Macaca fascicularis HPCAL4, Hippocalcin like 4

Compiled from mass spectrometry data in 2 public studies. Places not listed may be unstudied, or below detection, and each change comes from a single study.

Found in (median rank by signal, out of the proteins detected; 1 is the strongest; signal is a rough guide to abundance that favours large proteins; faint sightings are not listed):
cerebral cortex  rank 1000 of 5300 (1 study)
spinal cord  rank 3300 of 5200 (1 study)

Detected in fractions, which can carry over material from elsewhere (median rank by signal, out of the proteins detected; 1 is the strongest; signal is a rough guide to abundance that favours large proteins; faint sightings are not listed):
cerebral cortex, synaptosomes  rank 1200 of 7900 (1 study)